PSME2 (Proteasome activator complex subunit 2), Felis catus

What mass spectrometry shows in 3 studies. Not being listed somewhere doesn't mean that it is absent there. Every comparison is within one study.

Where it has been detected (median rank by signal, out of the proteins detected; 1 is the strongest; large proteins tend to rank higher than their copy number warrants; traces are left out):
- blood serum — rank 400 of 1600 (1 study)
- renal cortex — rank 580 of 2600 (1 study)
- renal medulla — rank 880 of 2400 (1 study)
- oocytes — rank 1600 of 3200 (1 study)